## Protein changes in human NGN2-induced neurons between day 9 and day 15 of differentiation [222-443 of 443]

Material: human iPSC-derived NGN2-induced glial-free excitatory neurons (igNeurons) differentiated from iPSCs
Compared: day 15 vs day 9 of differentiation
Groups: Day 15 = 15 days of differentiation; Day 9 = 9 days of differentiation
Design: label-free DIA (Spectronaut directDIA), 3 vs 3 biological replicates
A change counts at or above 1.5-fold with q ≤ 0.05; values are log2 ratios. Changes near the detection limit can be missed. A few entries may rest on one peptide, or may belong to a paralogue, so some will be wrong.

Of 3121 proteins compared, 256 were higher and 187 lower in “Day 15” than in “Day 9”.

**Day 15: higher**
SRGAP1, SLIT-ROBO Rho GTPase-activating protein 1	+0.8, 3/3 agree
STX1B, Syntaxin-1B	+0.8, 3/3 agree
FARP1, FERM, ARHGEF and pleckstrin domain-containing protein 1	+0.8, 3/3 agree
KIF2A, Kinesin-like protein KIF2A	+0.8, 3/3 agree
SLC23A2, Solute carrier family 23 member 2	+0.8, 3/3 agree
TMEM132E, Transmembrane protein 132E	+0.8, 3/3 agree
WDR7, WD repeat-containing protein 7	+0.8, 3/3 agree
GPRIN1, G protein-regulated inducer of neurite outgrowth 1	+0.8, 3/3 agree
FAM171A2, Protein FAM171A2	+0.8, 3/3 agree
DTNA, Dystrobrevin alpha	+0.8, 3/3 agree
ACYP1, Acylphosphatase-1	+0.8, 3/3 agree
SNAP91, Clathrin coat assembly protein AP180	+0.8, 3/3 agree
RAB3A, Ras-related protein Rab-3A	+0.8, 3/3 agree
GNAI1, Guanine nucleotide-binding protein G(i) subunit alpha-1	+0.8, 3/3 agree
ARFGEF3, Brefeldin A-inhibited guanine nucleotide-exchange protein 3	+0.8, 3/3 agree
FN3K, Fructosamine-3-kinase	+0.8, 3/3 agree
TPPP3, Tubulin polymerization-promoting protein family member 3	+0.8, 3/3 agree
SORBS1, Sorbin and SH3 domain-containing protein 1	+0.8, 3/3 agree
CTNNA2, Catenin alpha-2	+0.8, 3/3 agree
SLC1A2, Excitatory amino acid transporter 2	+0.8, 3/3 agree
TUBB4A, Tubulin beta-4A chain	+0.8, 3/3 agree
DES, Desmin	+0.8, 3/3 agree
DAB2IP, Disabled homolog 2-interacting protein	+0.8, 3/3 agree
GIT1, ARF GTPase-activating protein GIT1	+0.8, 3/3 agree
DPP6, A-type potassium channel modulatory protein DPP6	+0.8, 3/3 agree
ATP1B1, Sodium/potassium-transporting ATPase subunit beta-1	+0.8, 3/3 agree
CACNA1E, Voltage-dependent R-type calcium channel subunit alpha-1E	+0.8, 3/3 agree
GPR155, Lysosomal cholesterol signaling protein	+0.8, 3/3 agree
GNA11, Guanine nucleotide-binding protein subunit alpha-11	+0.8, 3/3 agree
ABL2, Tyrosine-protein kinase ABL2	+0.8, 3/3 agree
ROBO1, Roundabout homolog 1	+0.8, 3/3 agree
GRIP1, Glutamate receptor-interacting protein 1	+0.7, 3/3 agree
GNAZ, Guanine nucleotide-binding protein G(z) subunit alpha	+0.7, 3/3 agree
MAPRE3, Microtubule-associated protein RP/EB family member 3	+0.7, 3/3 agree
MBLAC2, Acyl-coenzyme A thioesterase MBLAC2	+0.7, 3/3 agree
ROGDI, Protein rogdi homolog	+0.7, 3/3 agree
EXOG, Nuclease EXOG, mitochondrial	+0.7, 3/3 agree
CARMIL3, Capping protein, Arp2/3 and myosin-I linker protein 3	+0.7, 3/3 agree
DDAH1, N(G),N(G)-dimethylarginine dimethylaminohydrolase 1	+0.7, 3/3 agree
GNB2, Guanine nucleotide-binding protein G(I)/G(S)/G(T) subunit beta-2	+0.7, 3/3 agree
EVL, Ena/VASP-like protein	+0.7, 3/3 agree
PITPNC1, Cytoplasmic phosphatidylinositol transfer protein 1	+0.7, 3/3 agree
SPTBN1, Spectrin beta chain, non-erythrocytic 1	+0.7, 3/3 agree
PRRT2, Proline-rich transmembrane protein 2	+0.7, 3/3 agree
PNPLA8, Calcium-independent phospholipase A2-gamma	+0.7, 3/3 agree
ERC1, ELKS/Rab6-interacting/CAST family member 1	+0.7, 3/3 agree
DCLK2, Serine/threonine-protein kinase DCLK2	+0.7, 3/3 agree
ATP9A, Probable phospholipid-transporting ATPase IIA	+0.7, 3/3 agree
USP24, Ubiquitin carboxyl-terminal hydrolase 24	+0.7, 3/3 agree
KPNA6, Importin subunit alpha-7	+0.7, 3/3 agree
RAP1GAP2, Rap1 GTPase-activating protein 2	+0.7, 3/3 agree
DPYSL2, Dihydropyrimidinase-related protein 2	+0.7, 3/3 agree
CAMSAP2, Calmodulin-regulated spectrin-associated protein 2	+0.7, 3/3 agree
DNAJC11, DnaJ homolog subfamily C member 11	+0.7, 3/3 agree
ITFG1, T-cell immunomodulatory protein	+0.7, 3/3 agree
CYFIP2, Cytoplasmic FMR1-interacting protein 2	+0.7, 3/3 agree
NCK2, Cytoplasmic protein NCK2	+0.7, 3/3 agree
PCDH1, Protocadherin-1	+0.7, 3/3 agree
PITPNM1, Membrane-associated phosphatidylinositol transfer protein 1	+0.7, 3/3 agree
APBB1, Amyloid beta precursor protein binding family B member 1	+0.7, 3/3 agree
OXCT1, Succinyl-CoA:3-ketoacid coenzyme A transferase 1, mitochondrial	+0.7, 3/3 agree
STXBP2, Syntaxin-binding protein 2	+0.7, 3/3 agree
FSD1, Fibronectin type III and SPRY domain-containing protein 1	+0.7, 3/3 agree
NADK2, NAD kinase 2, mitochondrial	+0.7, 3/3 agree
ATP12A, Potassium-transporting ATPase alpha chain 2	+0.7, 3/3 agree
ABCA3, Phospholipid-transporting ATPase ABCA3	+0.7, 3/3 agree
MARK1, Serine/threonine-protein kinase MARK1	+0.7, 3/3 agree
PGM2L1, Glucose 1,6-bisphosphate synthase	+0.7, 3/3 agree
TPPP, Tubulin polymerization-promoting protein	+0.7, 3/3 agree
CRMP1, Dihydropyrimidinase-related protein 1	+0.7, 3/3 agree
CORO1A, Coronin-1A	+0.7, 3/3 agree
SLC18A3, Vesicular acetylcholine transporter	+0.7, 3/3 agree
RRAS2, Ras-related protein R-Ras2	+0.7, 3/3 agree
SIAE, Sialate O-acetylesterase	+0.7, 3/3 agree
PIP4K2B, Phosphatidylinositol 5-phosphate 4-kinase type-2 beta	+0.7, 3/3 agree
NGFR, Tumor necrosis factor receptor superfamily member 16	+0.7, 3/3 agree
RAP1A, Ras-related protein Rap-1A	+0.7, 3/3 agree
USP15, Ubiquitin carboxyl-terminal hydrolase 15	+0.7, 3/3 agree
NSF, Vesicle-fusing ATPase	+0.7, 3/3 agree
CALB1, Calbindin	+0.7, 3/3 agree
SLC25A4, ADP/ATP translocase 1	+0.7, 3/3 agree
DPYSL3, Dihydropyrimidinase-related protein 3	+0.7, 3/3 agree
PPP3R1, Calcineurin subunit B type 1	+0.7, 3/3 agree
RAPH1, Ras-associated and pleckstrin homology domains-containing protein 1	+0.7, 3/3 agree
ARHGAP35, Rho GTPase-activating protein 35	+0.7, 3/3 agree
DYNC1I1, Cytoplasmic dynein 1 intermediate chain 1	+0.7, 3/3 agree
GNAO1, Guanine nucleotide-binding protein G(o) subunit alpha	+0.7, 3/3 agree
TRIM2, Tripartite motif-containing protein 2	+0.7, 3/3 agree
HTRA2, Serine protease HTRA2, mitochondrial	+0.7, 3/3 agree
TLN2, Talin-2	+0.7, 3/3 agree
GAP43, Neuromodulin	+0.7, 3/3 agree
CKAP4, Cytoskeleton-associated protein 4	+0.7, 3/3 agree
DAG1, Dystroglycan 1	+0.7, 3/3 agree
TUBB1, Tubulin beta-1 chain	+0.7, 3/3 agree
SUMO2, Small ubiquitin-related modifier 2	+0.7, 3/3 agree
WASF1, Actin-binding protein WASF1	+0.7, 3/3 agree
PPFIA2, Liprin-alpha-2	+0.7, 3/3 agree
HSPA6, Heat shock 70 kDa protein 6	+0.7, 3/3 agree
KIFAP3, Kinesin-associated protein 3	+0.7, 3/3 agree
PITHD1, PITH domain-containing protein 1	+0.7, 3/3 agree
PLXNA4, Plexin-A4	+0.7, 3/3 agree
SEPTIN10, Septin-10	+0.6, 3/3 agree
ATP6V1B2, V-type proton ATPase subunit B, brain isoform	+0.6, 3/3 agree
PURA, Transcriptional activator protein Pur-alpha	+0.6, 3/3 agree
SEPTIN6, Septin-6	+0.6, 3/3 agree
MARK2, Serine/threonine-protein kinase MARK2	+0.6, 3/3 agree
NAXD, ATP-dependent (S)-NAD(P)H-hydrate dehydratase	+0.6, 3/3 agree
GNB1, Guanine nucleotide-binding protein G(I)/G(S)/G(T) subunit beta-1	+0.6, 3/3 agree
STXBP1, Syntaxin-binding protein 1	+0.6, 3/3 agree
TUBB2B, Tubulin beta-2B chain	+0.6, 3/3 agree
ATP1A3, Sodium/potassium-transporting ATPase subunit alpha-3	+0.6, 3/3 agree
TMX4, Thioredoxin-related transmembrane protein 4	+0.6, 3/3 agree
PRKAR2A, cAMP-dependent protein kinase type II-alpha regulatory subunit	+0.6, 3/3 agree
ERC2, ERC protein 2	+0.6, 3/3 agree
GSDME, Gasdermin-E	+0.6, 3/3 agree
ACAD8, Isobutyryl-CoA dehydrogenase, mitochondrial	+0.6, 3/3 agree
CLSTN3, Calsyntenin-3	+0.6, 3/3 agree
LRRC4B, Leucine-rich repeat-containing protein 4B	+0.6, 3/3 agree
VPS26B, Vacuolar protein sorting-associated protein 26B	+0.6, 3/3 agree
KIDINS220, Kinase D-interacting substrate of 220 kDa	+0.6, 3/3 agree
NCAM1, Neural cell adhesion molecule 1	+0.6, 3/3 agree
DNAJB1, DnaJ homolog subfamily B member 1	+0.6, 3/3 agree
PDXK, Pyridoxal kinase	+0.6, 3/3 agree
SYN3, Synapsin-3	+0.6, 3/3 agree
ADGRL2, Adhesion G protein-coupled receptor L2	+0.6, 3/3 agree
KBTBD11, Kelch repeat and BTB domain-containing protein 11	+0.6, 3/3 agree
NF1, Neurofibromin	+0.6, 3/3 agree
MGST3, Glutathione S-transferase 3, mitochondrial	+0.6, 3/3 agree
PAK1, Serine/threonine-protein kinase PAK 1	+0.6, 3/3 agree
TES, Testin	+0.6, 3/3 agree
ENO2, Gamma-enolase	+0.6, 3/3 agree
ATAT1, Alpha-tubulin N-acetyltransferase 1	+0.6, 3/3 agree
WNK2, Serine/threonine-protein kinase WNK2	+0.6, 3/3 agree
SYT1, Synaptotagmin-1	+0.6, 3/3 agree
PPFIA3, Liprin-alpha-3	+0.6, 3/3 agree
MPZL1, Myelin protein zero-like protein 1	+0.6, 3/3 agree
BASP1, Brain acid soluble protein 1	+0.6, 3/3 agree
TMEFF1, Tomoregulin-1	+0.6, 3/3 agree
GSK3A, Glycogen synthase kinase-3 alpha	+0.6, 3/3 agree
NRXN1, Neurexin-1	+0.6, 3/3 agree
RAB9B, Ras-related protein Rab-9B	+0.6, 3/3 agree
LSAMP, Limbic system-associated membrane protein	+0.6, 3/3 agree
CORO1C, Coronin-1C	+0.6, 3/3 agree
GORASP2, Golgi reassembly-stacking protein 2	+0.6, 3/3 agree
KIF5A, Kinesin heavy chain isoform 5A	+0.6, 3/3 agree

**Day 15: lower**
GPRIN3, G protein-regulated inducer of neurite outgrowth 3	-0.7, 3/3 agree
P3H1, Prolyl 3-hydroxylase 1	-0.7, 3/3 agree
RCN2, Reticulocalbin-2	-0.7, 3/3 agree
BTF3L4, Transcription factor BTF3 homolog 4	-0.7, 3/3 agree
SRP9, Signal recognition particle 9 kDa protein	-0.7, 3/3 agree
RPL35, Large ribosomal subunit protein uL29	-0.7, 3/3 agree
TLE1, Transducin-like enhancer protein 1	-0.7, 3/3 agree
RPL10A, Large ribosomal subunit protein uL1	-0.7, 3/3 agree
EXOSC2, Exosome complex component RRP4	-0.7, 3/3 agree
RPLP2, Large ribosomal subunit protein P2	-0.7, 3/3 agree
SLIRP, SRA stem-loop-interacting RNA-binding protein, mitochondrial	-0.7, 3/3 agree
MAT2B, Methionine adenosyltransferase 2 subunit beta	-0.7, 3/3 agree
DBR1, Lariat debranching enzyme	-0.7, 3/3 agree
SHMT2, Serine hydroxymethyltransferase, mitochondrial	-0.7, 3/3 agree
PCK2, Phosphoenolpyruvate carboxykinase [GTP], mitochondrial	-0.7, 3/3 agree
PARP1, Poly [ADP-ribose] polymerase 1	-0.7, 3/3 agree
CLIC1, Chloride intracellular channel protein 1	-0.7, 3/3 agree
EIF3L, Eukaryotic translation initiation factor 3 subunit L	-0.7, 3/3 agree
EIF1AX, Eukaryotic translation initiation factor 1A, X-chromosomal	-0.7, 2/2 agree
SNRPD2, Small nuclear ribonucleoprotein Sm D2	-0.7, 3/3 agree
ZYX, Zyxin	-0.7, 3/3 agree
LRRC59, Leucine-rich repeat-containing protein 59	-0.7, 3/3 agree
ARMCX3, Armadillo repeat-containing X-linked protein 3	-0.7, 3/3 agree
PCSK1N, ProSAAS	-0.7, 3/3 agree
ANXA2, Annexin A2	-0.7, 3/3 agree
RPL7A, Large ribosomal subunit protein eL8	-0.7, 3/3 agree
SNX18, Sorting nexin-18	-0.7, 3/3 agree
NUP93, Nuclear pore complex protein Nup93	-0.7, 3/3 agree
PLCL2, Inactive phospholipase C-like protein 2	-0.7, 3/3 agree
TPT1, Translationally-controlled tumor protein	-0.7, 3/3 agree
HARS2, Histidine--tRNA ligase, mitochondrial	-0.7, 3/3 agree
EMC2, ER membrane protein complex subunit 2	-0.7, 3/3 agree
ACAA2, 3-ketoacyl-CoA thiolase, mitochondrial	-0.7, 3/3 agree
SRPRB, Signal recognition particle receptor subunit beta	-0.7, 3/3 agree
TPP2, Tripeptidyl-peptidase 2	-0.7, 3/3 agree
BID, BH3-interacting domain death agonist	-0.7, 3/3 agree
RCOR2, REST corepressor 2	-0.7, 3/3 agree
PCNA, Proliferating cell nuclear antigen	-0.7, 3/3 agree
EIF3M, Eukaryotic translation initiation factor 3 subunit M	-0.7, 3/3 agree
PSMF1, Proteasome inhibitor PI31 subunit	-0.7, 3/3 agree
ABCF1, ATP-binding cassette sub-family F member 1	-0.6, 3/3 agree
VAV2, Guanine nucleotide exchange factor VAV2	-0.6, 3/3 agree
SSBP3, Single-stranded DNA-binding protein 3	-0.6, 3/3 agree
ABHD6, Monoacylglycerol lipase ABHD6	-0.6, 3/3 agree
COX6C, Cytochrome c oxidase subunit 6C	-0.6, 3/3 agree
P4HB, Protein disulfide-isomerase	-0.6, 3/3 agree
CRABP1, Cellular retinoic acid-binding protein 1	-0.6, 3/3 agree
ENY2, Transcription and mRNA export factor ENY2	-0.6, 3/3 agree
CD9, CD9 antigen	-0.6, 2/2 agree
MYBBP1A, Myb-binding protein 1A	-0.6, 3/3 agree
FIS1, Mitochondrial fission 1 protein	-0.6, 3/3 agree
HSPBP1, Hsp70-binding protein 1	-0.6, 3/3 agree
PFN1, Profilin-1	-0.6, 3/3 agree
TIMM13, Mitochondrial import inner membrane translocase subunit Tim13	-0.6, 3/3 agree
DCTN3, Dynactin subunit 3	-0.6, 3/3 agree
RPS29, Small ribosomal subunit protein uS14	-0.6, 3/3 agree
LAP3, Cytosol aminopeptidase	-0.6, 3/3 agree
DHRS7, Dehydrogenase/reductase SDR family member 7	-0.6, 3/3 agree
ANXA5, Annexin A5	-0.6, 3/3 agree
AK2, Adenylate kinase 2, mitochondrial	-0.6, 3/3 agree
GMPS, GMP synthase [glutamine-hydrolyzing]	-0.6, 3/3 agree
PEA15, Astrocytic phosphoprotein PEA-15	-0.6, 3/3 agree
ERP29, Endoplasmic reticulum resident protein 29	-0.6, 3/3 agree
CNN3, Calponin-3	-0.6, 3/3 agree
UBE2L6, Ubiquitin/ISG15-conjugating enzyme E2 L6	-0.6, 3/3 agree
GDAP1, Ganglioside-induced differentiation-associated protein 1	-0.6, 3/3 agree
ZMPSTE24, CAAX prenyl protease 1 homolog	-0.6, 3/3 agree
SEPTIN2, Septin-2	-0.6, 3/3 agree
SURF4, Surfeit locus protein 4	-0.6, 3/3 agree
PSME2, Proteasome activator complex subunit 2	-0.6, 3/3 agree
GSTP1, Glutathione S-transferase P	-0.6, 3/3 agree
EPB41L5, Band 4.1-like protein 5	-0.6, 3/3 agree
PSAP, Prosaposin	-0.6, 3/3 agree
PCBP4, Poly(rC)-binding protein 4	-0.6, 3/3 agree
RPS25, Small ribosomal subunit protein eS25	-0.6, 3/3 agree
SEC11A, Signal peptidase complex catalytic subunit SEC11A	-0.6, 3/3 agree
GLB1, Beta-galactosidase	-0.6, 3/3 agree